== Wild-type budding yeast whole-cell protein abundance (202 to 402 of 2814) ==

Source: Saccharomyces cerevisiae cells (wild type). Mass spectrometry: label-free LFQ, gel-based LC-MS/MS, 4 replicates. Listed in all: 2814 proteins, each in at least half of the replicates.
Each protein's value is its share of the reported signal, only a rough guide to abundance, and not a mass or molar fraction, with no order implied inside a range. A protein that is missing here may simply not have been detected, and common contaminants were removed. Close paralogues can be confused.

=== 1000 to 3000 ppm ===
ADE12, Adenylosuccinate synthetase
ARC1, tRNA-aminoacylation cofactor ARC1
HHF1, Histone H4
PDI1, Protein disulfide-isomerase
PMI40, Mannose-6-phosphate isomerase
PYC2, Pyruvate carboxylase 2
RPG1, Eukaryotic translation initiation factor 3 subunit A
SSA1, Heat shock protein SSA1
TDH1, Glyceraldehyde-3-phosphate dehydrogenase 1
UGP1, UTP--glucose-1-phosphate uridylyltransferase
WTM1, Transcriptional modulator WTM1
YPR043W, RPL43A SGDID:S000006247, Chr XVI from 654166-654167,654571-654847, Genome Release 64-2-1, Verified ORF, Ribosomal 60S subunit protein L43A

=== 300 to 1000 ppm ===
ABF2, ARS-binding factor 2, mitochondrial
ABP1, Actin-binding protein
ACS2, Acetyl-coenzyme A synthetase 2
ADE1, Phosphoribosylaminoimidazole-succinocarboxamide synthase
ADE2, Phosphoribosylaminoimidazole carboxylase
ADH3, Alcohol dehydrogenase 3, mitochondrial
ADH6, NADP-dependent alcohol dehydrogenase 6
ALD4, Potassium-activated aldehyde dehydrogenase, mitochondrial
ALD5, Aldehyde dehydrogenase 5, mitochondrial
APA1, Protein APA1
APE2, Aminopeptidase 2, mitochondrial
APE3, Aminopeptidase Y
APT1, Adenine phosphoribosyltransferase 1
ARB1, ABC transporter ATP-binding protein ARB1
ARO2, Chorismate synthase ARO2
ARO3, Phospho-2-dehydro-3-deoxyheptonate aldolase, phenylalanine-inhibited
ARO4, Phospho-2-dehydro-3-deoxyheptonate aldolase, tyrosine-inhibited
BFR1, Nuclear segregation protein BFR1
CAM1, Elongation factor 1-gamma 1
CAR2, Ornithine aminotransferase
CCT2, T-complex protein 1 subunit beta
CCT3, T-complex protein 1 subunit gamma
CCT4, T-complex protein 1 subunit delta
CCT5, T-complex protein 1 subunit epsilon
CCT6, T-complex protein 1 subunit zeta
CCT7, T-complex protein 1 subunit eta
CCT8, T-complex protein 1 subunit theta
CDC33, Eukaryotic translation initiation factor 4E
CDS1, Phosphatidate cytidylyltransferase
CIT1, Citrate synthase, mitochondrial
CLU1, Clustered mitochondria protein 1
COP1, Coatomer subunit alpha
CPA2, Carbamoyl phosphate synthase arginine-specific large chain
CPR6, Peptidyl-prolyl cis-trans isomerase CPR6
CRM1, Exportin-1
DAK1, Dihydroxyacetone kinase 1
DBP2, ATP-dependent RNA helicase DBP2
DED1, ATP-dependent RNA helicase DED1
DLD3, D-2-hydroxyglutarate--pyruvate transhydrogenase DLD3
DUG1, Cys-Gly metallodipeptidase DUG1
EGD1, Nascent polypeptide-associated complex subunit beta-1
EGD2, Nascent polypeptide-associated complex subunit alpha
ERG11, Lanosterol 14-alpha demethylase CYP51
ERG6, Sterol 24-C-methyltransferase ERG6
FAA1, Long-chain-fatty-acid--CoA ligase 1
FAA4, Long-chain-fatty-acid--CoA ligase 4
FPR1, FK506-binding protein 1
FRD1, Fumarate reductase 1
FUM1, Fumarate hydratase, mitochondrial
FUR1, Uracil phosphoribosyltransferase
GAS1, 1,3-beta-glucanosyltransferase GAS1
GCD11, Eukaryotic translation initiation factor 2 subunit gamma
GCN20, Protein GCN20
GET3, ATPase GET3
GLN1, Glutamine synthetase
GLR1, Glutathione reductase
GLT1, Glutamate synthase [NADH]
GLY1, Low specificity L-threonine aldolase
GPD1, Glycerol-3-phosphate dehydrogenase [NAD(+)] 1
GPP2, Glycerol-1-phosphate phosphohydrolase 2
GPX2, Glutathione peroxidase-like peroxiredoxin 2
GRE3, NADPH-dependent aldose reductase GRE3
GUK1, Guanylate kinase
GVP36, Protein GVP36
HIS1, ATP phosphoribosyltransferase
HIS7, Imidazole glycerol phosphate synthase hisHF
HOM2, Aspartate-semialdehyde dehydrogenase
HRI1, Protein HRI1
HSP10, 10 kDa heat shock protein, mitochondrial
HSP82, ATP-dependent molecular chaperone HSP82
HTA1/HTA2, Histone H2A.1
HTS1, Histidine--tRNA ligase, mitochondrial
IDP1, Isocitrate dehydrogenase [NADP], mitochondrial
ILV2, Acetolactate synthase catalytic subunit, mitochondrial
IMD2, Inosine-5'-monophosphate dehydrogenase 2
IMD3, Inosine-5'-monophosphate dehydrogenase 3
KES1, Oxysterol-binding protein homolog 4
KGD1, 2-oxoglutarate dehydrogenase, mitochondrial
LAT1, Dihydrolipoyllysine-residue acetyltransferase component of pyruvate dehydrogenase complex, mitochondrial
LSP1, Sphingolipid long chain base-responsive protein LSP1
LYS20, Homocitrate synthase, cytosolic isozyme
LYS9, Saccharopine dehydrogenase [NADP(+), L-glutamate-forming]
MAE1, NAD-dependent malic enzyme, mitochondrial
MBF1, Multiprotein-bridging factor 1
MCX1, ATP-dependent clpX-like chaperone, mitochondrial
MDH1, Malate dehydrogenase, mitochondrial
MDN1, Midasin
MIR1, Mitochondrial phosphate carrier protein
MIS1, C-1-tetrahydrofolate synthase, mitochondrial
MVD1, Diphosphomevalonate decarboxylase
NAT1, N-terminal acetyltransferase A complex subunit NAT1
NCL1, Multisite-specific tRNA:(cytosine-C(5))-methyltransferase
NEW1, [NU+] prion formation protein 1
NIP1, Eukaryotic translation initiation factor 3 subunit C
NOG1, Nucleolar GTP-binding protein 1
NOP1, rRNA 2'-O-methyltransferase fibrillarin
NOP56, Nucleolar protein 56
NPT1, Nicotinate phosphoribosyltransferase
NUP2, Nucleoporin NUP2
PAA1, Polyamine N-acetyltransferase 1
PDA1, Pyruvate dehydrogenase E1 component subunit alpha, mitochondrial
PDB1, Pyruvate dehydrogenase E1 component subunit beta, mitochondrial
PEP4, Saccharopepsin
PET9, ADP,ATP carrier protein 2
PGM2, Phosphoglucomutase 2
PHO88, SRP-independent targeting protein 3
PIL1, Sphingolipid long chain base-responsive protein PIL1
POL30, Proliferating cell nuclear antigen
PRO2, Gamma-glutamyl phosphate reductase
PRO3, Pyrroline-5-carboxylate reductase
PRT1, Eukaryotic translation initiation factor 3 subunit B
PYP1, Polyol phosphate phosphatase PYP1
QCR2, Cytochrome b-c1 complex subunit 2, mitochondrial
QRI1, UDP-N-acetylglucosamine pyrophosphorylase
RIB4, 6,7-dimethyl-8-ribityllumazine synthase
RLI1, Translation initiation factor RLI1
RNA1, Ran GTPase-activating protein 1
RNR1, Ribonucleoside-diphosphate reductase large chain 1
RNR2, Ribonucleoside-diphosphate reductase small chain 1
RPA135, DNA-directed RNA polymerase I subunit RPA135
RPA190, DNA-directed RNA polymerase I subunit RPA190
RPL37A, Large ribosomal subunit protein eL37A
RPL6A, Large ribosomal subunit protein eL6A
RPL8A, Large ribosomal subunit protein eL8A
RPN1, 26S proteasome regulatory subunit RPN1
RPN2, 26S proteasome regulatory subunit RPN2
RPO21, DNA-directed RNA polymerase II subunit RPB1
RPP1A, Large ribosomal subunit protein P1A
RPP2A, Large ribosomal subunit protein P2A
RPP2B, Large ribosomal subunit protein P2B
RPS10A/RPS10B, Small ribosomal subunit protein eS10A
RPS19B, Small ribosomal subunit protein eS19B
RPS26A, Small ribosomal subunit protein eS26A
RPS28A/RPS28B, Small ribosomal subunit protein eS28A
RPS29B, Small ribosomal subunit protein uS14B
RPT2, 26S proteasome regulatory subunit 4 homolog
RPT4, 26S proteasome subunit RPT4
RRP5, rRNA biogenesis protein RRP5
RTN1, Reticulon-like protein 1
SAC6, Fimbrin
SEC14, SEC14 cytosolic factor
SEC21, Coatomer subunit gamma
SEC31, Protein transport protein SEC31
SEC53, Phosphomannomutase
SER1, Phosphoserine aminotransferase
SGT2, Small glutamine-rich tetratricopeptide repeat-containing protein 2
SHM1, Serine hydroxymethyltransferase, mitochondrial
SIS1, Protein SIS1
SNU13, 13 kDa ribonucleoprotein-associated protein
SOD1, Superoxide dismutase [Cu-Zn]
SOD2, Superoxide dismutase [Mn], mitochondrial
SPE3, Spermidine synthase SPE3
SPF1, Endoplasmic reticulum transmembrane helix translocase
SRV2, Adenylyl cyclase-associated protein
SUI2, Eukaryotic translation initiation factor 2 subunit alpha
SUP45, Eukaryotic peptide chain release factor subunit 1
TCP1, T-complex protein 1 subunit alpha
THR1, Homoserine kinase
TIF3, Eukaryotic translation initiation factor 4B
TIF4631, Eukaryotic initiation factor 4F subunit p150
TIF5, Eukaryotic translation initiation factor 5
TMA19, Translationally-controlled tumor protein homolog
TOM70, Mitochondrial import receptor subunit TOM70
TRP2, Anthranilate synthase component 1
TRX1, Thioredoxin-1
TRX2, Thioredoxin-2
TUB1, Tubulin alpha-1 chain
TUB2, Tubulin beta chain
UBC4, Ubiquitin-conjugating enzyme E2 4
URA4, Dihydroorotase
URA5, Orotate phosphoribosyltransferase 1
VMA13, V-type proton ATPase subunit H
VMA5, V-type proton ATPase subunit C
VPS1, Vacuolar protein sorting-associated protein 1
VTC1, Vacuolar transporter chaperone complex subunit 1
VTC2, Vacuolar transporter chaperone complex subunit 2
VTC3, Vacuolar transporter chaperone 3 complex subunit 3
VTC4, Vacuolar transporter chaperone complex subunit 4
WRS1, Tryptophan--tRNA ligase, cytoplasmic
XRN1, 5'-3' exoribonuclease 1
YDJ1, Mitochondrial protein import protein MAS5
YDL124W, NADPH-dependent alpha-keto amide reductase
YMR099C, Glucose-6-phosphate 1-epimerase
YMR226C, NADP-dependent 3-hydroxy acid dehydrogenase
YNL247W, Cysteine--tRNA ligase
YOP1, Protein YOP1
YRA1, RNA annealing protein YRA1
YRB1, Ran-specific GTPase-activating protein 1
ZWF1, Glucose-6-phosphate 1-dehydrogenase